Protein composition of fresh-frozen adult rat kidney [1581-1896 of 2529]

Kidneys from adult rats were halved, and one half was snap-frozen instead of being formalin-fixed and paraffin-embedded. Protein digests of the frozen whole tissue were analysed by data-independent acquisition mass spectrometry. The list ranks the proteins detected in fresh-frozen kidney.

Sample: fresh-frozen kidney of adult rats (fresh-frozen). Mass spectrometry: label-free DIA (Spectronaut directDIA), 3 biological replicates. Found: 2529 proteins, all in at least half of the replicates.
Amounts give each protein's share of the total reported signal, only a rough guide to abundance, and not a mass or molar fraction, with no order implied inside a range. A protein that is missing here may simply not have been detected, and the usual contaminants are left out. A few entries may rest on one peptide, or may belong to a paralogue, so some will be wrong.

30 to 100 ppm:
- A1cf – APOBEC1 complementation factor
- Acin1 – Apoptotic chromatin condensation inducer 1
- Acox1 – Acyl-coenzyme A oxidase
- Acp5 – Tartrate-resistant acid phosphatase type 5
- Acsf3 – Acyl-CoA synthetase family member 3
- Actr10 – Actin related protein 10
- Acyp1 – Acylphosphatase
- Adrm1 – Proteasomal ubiquitin receptor ADRM1
- Agrn – Agrin
- Aip – AH receptor-interacting protein
- Aldh16a1 – Aldehyde dehydrogenase family 16 member A1
- Anp32e – Acidic leucine-rich nuclear phosphoprotein 32 family member E
- Aox3 – aldehyde oxidase
- Ap1s1
- Ap2a1 – AP-2 complex subunit alpha
- Ap3b1 – AP-3 complex subunit beta
- Ap3d1 – AP-3 complex subunit delta-1
- Apoc2 – Apolipoprotein C-II
- Arf5 – ADP-ribosylation factor 5
- Arfgap2 – ADP-ribosylation factor GTPase-activating protein 2
- Arg2 – Arginase-2, mitochondrial
- Arhgap1 – Rho GTPase activating protein 1
- Arhgdib – Rho GDP dissociation inhibitor beta
- Armc10 – Armadillo repeat-containing protein 10
- As3mt – Arsenite methyltransferase
- Asah1 – Acid ceramidase
- Atp2b1 – Calcium-transporting ATPase
- Atp6v1g3 – V-type proton ATPase subunit G
- Basp1 – Brain abundant, membrane attached signal protein 1
- Bpgm – Phosphoglycerate mutase
- Bsnd – Barttin
- Bub3 – BUB3 mitotic checkpoint protein
- C9 – Complement component C9
- Cacybp – Calcyclin-binding protein
- Cad – Multifunctional protein CAD
- Ccdc47 – PAT complex subunit CCDC47
- Ccdc51 – Mitochondrial potassium channel
- Cd48 – CD48 antigen
- Cd81 – CD81 antigen
- Cdc37 – Hsp90 co-chaperone Cdc37
- Chmp4b – Charged multivesicular body protein 4B
- Chmp5 – Charged multivesicular body protein 5
- Ciapin1 – Anamorsin
- Clec3b
- Cmas – N-acylneuraminate cytidylyltransferase
- Cnpy2 – Canopy FGF signaling regulator 2
- Coasy – Bifunctional coenzyme A synthase
- Col4a5 – Collagen type IV alpha 5 chain
- Copg1 – Coatomer subunit gamma-1
- Cops2 – COP9 signalosome complex subunit 2
- Cops5 – COP9 signalosome complex subunit 5
- Cops6 – COP9 signalosome complex subunit 6
- Coq7 – NADPH-dependent 3-demethoxyubiquinone 3-hydroxylase, mitochondrial
- Coq8a – Atypical kinase COQ8A, mitochondrial
- Coq9 – Ubiquinone biosynthesis protein COQ9, mitochondrial
- Coro1a – Coronin-1A
- Coro7 – Coronin-7
- Cpne1 – Copine-1
- Cpne3 – Copine 3
- Cpox – Oxygen-dependent coproporphyrinogen-III oxidase, mitochondrial
- Cpsf6 – Cleavage and polyadenylation specificity factor subunit 6
- Cpt1a – Carnitine O-palmitoyltransferase 1, liver isoform
- Creg1 – Cellular repressor of E1A-stimulated genes 1
- Csnk2a1 – Casein kinase II subunit alpha
- Csnk2b – Casein kinase II subunit beta
- Csrp2 – Cysteine and glycine-rich protein 2
- Cyfip2 – Cytoplasmic FMR1-interacting protein
- Cyp2b21 – Cytochrome P450
- Cyp4a12 – Cytochrome P450 4A12
- Dctn1 – Dynactin subunit 1
- Dennd10 – DENN domain containing 10
- Dglucy – D-glutamate cyclase
- Dhx15 – RNA helicase
- Dnajc11 – DnaJ homolog subfamily C member 11
- Dync1li2 – Cytoplasmic dynein 1 light intermediate chain 2
- Eefsec – Selenocysteine-specific elongation factor
- Ehd2 – EH domain-containing protein 2
- Eif2s3 – Eukaryotic translation initiation factor 2 subunit 3, X-linked
- Eif3e – Eukaryotic translation initiation factor 3 subunit E
- Eif3g – Eukaryotic translation initiation factor 3 subunit G
- Eif3l – Eukaryotic translation initiation factor 3 subunit L
- Eif4g2 – Eukaryotic translation initiation factor 4 gamma 2
- Eif5b – Eukaryotic translation initiation factor 5B
- Eloc – Elongin-C
- Emc1 – ER membrane protein complex subunit 1
- Emc8 – ER membrane protein complex subunit 8
- Eml2 – EMAP like 2
- Enpp6 – Glycerophosphocholine cholinephosphodiesterase ENPP6
- Ensa – Alpha-endosulfine
- Eny2 – Transcription and mRNA export factor ENY2
- Epb41l1 – Erythrocyte membrane protein band 4.1-like 1
- Epb41l2 – Erythrocyte membrane protein band 4.1-like 2
- Eps15 – Epidermal growth factor receptor pathway substrate 15
- Erh – Enhancer of rudimentary homolog
- F2 – Prothrombin
- Fam120a – Family with sequence similarity 120 member A
- Fdx1 – Adrenodoxin, mitochondrial
- Fkbp5
- Fscn1 – Fascin
- Fxn – Frataxin, mitochondrial
- Fxr1 – RNA-binding protein FXR1
- G6pc1
- G6pdx – Glucose-6-phosphate 1-dehydrogenase
- Gart – Trifunctional purine biosynthetic protein adenosine-3
- Gatd1 – Glutamine amidotransferase-like class 1 domain-containing protein 1
- Gcn1 – Stalled ribosome sensor GCN1
- Gde1 – Glycerophosphodiester phosphodiesterase 1
- Gdi1 – Rab GDP dissociation inhibitor alpha
- Gimap4 – GTPase IMAP family member 4
- Gipc2 – PDZ domain-containing protein GIPC2
- Gla – Alpha-galactosidase
- Glyr1 – Cytokine-like nuclear factor N-PAC
- Gmppb
- Gmps – GMP synthase [glutamine-hydrolyzing]
- Gnai1 – Guanine nucleotide-binding protein G(i) subunit alpha-1
- Gprc5c – G-protein coupled receptor family C group 5 member C
- Gps1 – G protein pathway suppressor 1
- Grsf1 – G-rich sequence factor 1
- Gsta6 – Glutathione S-transferase A6
- Guk1 – Guanylate kinase
- Hdhd2 – Haloacid dehalogenase-like hydrolase domain-containing protein 2
- Hist2h3c2
- Hmgb3 – High mobility group box 3 like 1
- Hmgcs1 – Hydroxymethylglutaryl-CoA synthase, cytoplasmic
- Hmox2 – Heme oxygenase 2
- Hnrnpr – Heterogeneous nuclear ribonucleoprotein Q
- Hrg – Histidine-rich glycoprotein
- Hsd17b12 – Very-long-chain 3-oxoacyl-CoA reductase
- Hspb1 – Heat shock protein beta-1
- Hsph1 – Heat shock protein 105 kDa
- Iba57 – Iron-sulfur cluster assembly factor IBA57, mitochondrial
- Ilf2 – Interleukin enhancer-binding factor 2
- Ilf3 – Interleukin enhancer-binding factor 3
- Impdh2 – Inosine-5'-monophosphate dehydrogenase 2
- Inmt – Indolethylamine N-methyltransferase
- Itih4 – Inter-alpha-trypsin inhibitor heavy chain 4
- Iyd – Iodotyrosine deiodinase 1
- Klc2 – Kinesin light chain
- Kyat3 – Kynurenine--oxoglutarate transaminase 3
- Lad1 – Ladinin 1
- Lgals3 – Galectin-3
- Lgals5 – Galectin-5
- Lgalsl – Galectin
- Lrrc47 – Leucine rich repeat containing 47
- Lsm3 – U6 snRNA-associated Sm-like protein LSm3
- Ly6cl1 – RGD1565410 protein
- Lzic – Protein LZIC
- Maob – Amine oxidase [flavin-containing] B
- Map2k2 – Dual specificity mitogen-activated protein kinase kinase 2
- Mat2b – Methionine adenosyltransferase 2 subunit beta
- Matr3 – Matrin-3
- Memo1 – Protein MEMO1
- Metap1 – Methionine aminopeptidase
- Mettl26 – Methyltransferase-like 26
- Mfsd1 – Lysosomal dipeptide transporter MFSD1
- Mfsd4b – Sodium-dependent glucose transporter 1
- Mifl2 – Macrophage migration inhibitory factor
- Mlycd – Malonyl-CoA decarboxylase, mitochondrial
- Mpi – Mannose-6-phosphate isomerase
- Mrpl13 – Mitochondrial ribosomal protein L13
- Mrps23 – Small ribosomal subunit protein mS23
- Mrps35 – Mitochondrial ribosomal protein S35
- Mt-co1 – Cytochrome c oxidase subunit 1
- Mtch1 – Mitochondrial carrier homolog 1
- Myl9 – Myosin light chain 9
- Myo18a – Unconventional myosin-XVIIIa
- Myo1c – Unconventional myosin-Ic
- Myo1e – Unconventional myosin-Ie
- Myo7b – Unconventional myosin-VIIb
- Nampt – Nicotinamide phosphoribosyltransferase
- Naxd – ATP-dependent (S)-NAD(P)H-hydrate dehydratase
- Ncln – BOS complex subunit NCLN
- Nenf – Neudesin
- Nln – Neurolysin, mitochondrial
- Nop56 – Nucleolar protein 56
- Nptn – Neuroplastin
- Nsf – Vesicle-fusing ATPase
- Nt5e – 5'-nucleotidase
- Nudt5 – ADP-sugar pyrophosphatase
- Osbpl8 – Oxysterol-binding protein
- P81828 – Urinary protein 2
- Pabpc4 – Polyadenylate-binding protein
- Pabpn1 – Polyadenylate-binding protein 2
- Pafah2 – Platelet-activating factor acetylhydrolase 2, cytoplasmic
- Pak2 – Serine/threonine-protein kinase PAK 2
- Palm3 – Paralemmin 3
- Pcmt1 – Protein-L-isoaspartate(D-aspartate) O-methyltransferase
- Pcna – Proliferating cell nuclear antigen
- Pcyox1 – Prenylcysteine oxidase 1
- Pcyt2 – Ethanolamine-phosphate cytidylyltransferase
- Pdlim1 – PDZ and LIM domain protein 1
- Pea15 – Astrocytic phosphoprotein PEA-15
- Pfdn5 – Prefoldin subunit 5
- Pgpep1 – Pyroglutamyl-peptidase 1
- Pin1
- Pip4k2c – Phosphatidylinositol 5-phosphate 4-kinase type-2 gamma
- Plin3 – Perilipin
- Plpp3 – Phospholipid phosphatase 3
- Plrg1 – Pleiotropic regulator 1
- Plxnb2 – Plexin-B2
- Pnpt1 – polyribonucleotide nucleotidyltransferase
- Pon2 – Serum paraoxonase/arylesterase 2
- Ppcs – Phosphopantothenate--cysteine ligase
- Ppial4g – Peptidyl-prolyl cis-trans isomerase
- Ppm1b – Protein phosphatase 1B
- Ppme1 – Protein phosphatase methylesterase 1
- Ppp2ca – Serine/threonine-protein phosphatase 2A catalytic subunit alpha isoform
- Preb – Guanine nucleotide-exchange factor SEC12
- Prmt1 – Protein arginine N-methyltransferase 1
- Prodh – Proline dehydrogenase
- Prpsap2 – Phosphoribosyl pyrophosphate synthase-associated protein 2
- Prxl2a – Peroxiredoxin-like 2A
- Psmd6 – 26S proteasome non-ATPase regulatory subunit 6
- Psmd7 – Proteasome 26S subunit, non-ATPase 7
- Psmd9 – 26S proteasome non-ATPase regulatory subunit 9
- Psme3
- Ptgr1 – Prostaglandin reductase 1
- Ptk2 – Focal adhesion kinase 1
- Pxn – Paxillin
- Qars1 – Glutamine--tRNA ligase
- Qki – KH domain-containing RNA-binding protein QKI
- Qng1 – Queuosine 5'-phosphate N-glycosylase/hydrolase
- Rab35 – Ras-related protein Rab-35
- Rab5b – small monomeric GTPase
- Rab8a – Ras-related protein Rab-8A
- Ranbp2 – E3 SUMO-protein ligase RanBP2
- Rangap1 – Ran GTPase-activating protein 1
- Rbbp7 – Histone-binding protein RBBP7
- Rbmxl1 – RNA binding motif protein, X-linked-like-1
- Rbpms – RNA-binding protein with multiple splicing
- Retsat – All-trans-retinol 13,14-reductase
- Rhot1 – Ras homolog gene family member T1
- Rhot2 – Mitochondrial Rho GTPase 2
- Rpl29 – Large ribosomal subunit protein eL29
- Rps27a-ps28 – Ubiquitin-ribosomal protein eS31 fusion protein
- Rps6ka3 – non-specific serine/threonine protein kinase
- RT1-Da – Histocompatibility 2, class II antigen E alpha
- Rtca – RNA 3'-terminal phosphate cyclase
- Ruvbl1 – RuvB-like 1
- Ruvbl2 – RuvB-like helicase
- S100a1 – Protein S100-A1
- S100a4 – Protein S100-A4
- Safb – Scaffold attachment factor B
- Sat2 – Spermidine/spermine N1-acetyltransferase family member 2
- Sec22b – Vesicle-trafficking protein SEC22b
- Sec23a – Protein transport protein SEC23
- Sephs1 – Selenide, water dikinase 1
- Sepsecs
- Septin9 – Septin-9
- Serpina3n – Serine protease inhibitor A3N
- Serpinb1a – Leukocyte elastase inhibitor A
- Serpinb6a – Serpin B6
- Serping1 – Plasma protease C1 inhibitor
- Sf3a3 – Splicing factor 3a, subunit 3
- Sf3b3 – Splicing factor 3B subunit 3
- Sfxn3 – Sideroflexin-3
- Sh3gl2 – Endophilin-A1
- Sh3glb1 – Endophilin-B1
- Shpk
- Siae – Sialate O-acetylesterase
- Slc12a1 – Solute carrier family 12 member 1
- Slc22a8 – Organic anion transporter 3
- Slc30a1 – Proton-coupled zinc antiporter SLC30A1
- Snrnp200 – U5 small nuclear ribonucleoprotein 200 kDa helicase
- Snrnp70 – U1 small nuclear ribonucleoprotein 70 kDa
- Snrpb2 – Small nuclear ribonucleoprotein polypeptide B2
- Snrpe
- Sorbs2 – Sorbin and SH3 domain-containing protein 2
- Spr – Sepiapterin reductase
- Srm – Spermidine synthase
- Srp54 – Signal recognition particle subunit SRP54
- Srsf5 – Serine/arginine-rich splicing factor 5
- Ssb – Small RNA binding exonuclease protection factor La
- Stard10 – StAR-related lipid transfer domain containing 10
- Stat1 – Signal transducer and activator of transcription 1
- Stt3a – Dolichyl-diphosphooligosaccharide--protein glycosyltransferase subunit STT3A
- Stx12 – Syntaxin-12
- Stx7 – Syntaxin-7
- Swap70 – Switching B-cell complex subunit SWAP70
- Syap1 – Synapse-associated protein 1
- Tbc1d13 – TBC1 domain family member 13
- Timm10 – Mitochondrial import inner membrane translocase subunit Tim10
- Timm21 – Mitochondrial import inner membrane translocase subunit Tim21
- Timm50 – Mitochondrial import inner membrane translocase subunit TIM50
- Timm8b – Mitochondrial import inner membrane translocase subunit Tim8 B
- Tinagl1 – Tubulointerstitial nephritis antigen-like
- Tjp1 – Tight junction protein ZO-1
- Tm9sf2 – Transmembrane 9 superfamily member 2
- Tm9sf3 – Transmembrane 9 superfamily member
- Tmed2 – Transmembrane emp24 domain-containing protein 2
- Tmed9 – Transmembrane emp24 domain-containing protein 9
- Tmem109 – Voltage-gated monoatomic cation channel TMEM109
- Tmem11 – Transmembrane protein 11, mitochondrial
- Tmsb10 – Thymosin beta-10
- Tmx2 – Thioredoxin-related transmembrane protein 2
- Tollip – Toll-interacting protein
- Tom1l2 – Target of myb1 like 2 membrane trafficking protein
- Tomm40 – Mitochondrial import receptor subunit TOM40 homolog
- Tpk1 – Thiamin pyrophosphokinase 1
- Triap1 – TP53 regulated inhibitor of apoptosis 1
- Tsc22d1 – TSC22 domain family protein 1
- Tsn – Translin
- Tubb2b – Tubulin beta-2B chain
- Txnrd2 – Thioredoxin reductase 2, mitochondrial
- U2af1 – U2 small nuclear RNA auxiliary factor 1
- Uba2 – SUMO-activating enzyme subunit 2
- Ubqln1 – Ubiquilin 1
- Uchl3 – Ubiquitin carboxyl-terminal hydrolase isozyme L3
- Ufc1 – Ubiquitin-fold modifier-conjugating enzyme 1
- Ufl1 – E3 UFM1-protein ligase 1
- Upf1 – Regulator of nonsense transcripts 1
- Vars1 – Valine--tRNA ligase
- Vps45 – Vacuolar protein sorting-associated protein 45
- Xpo1 – Exportin-1
- Yes1
- Zyx – Zyxin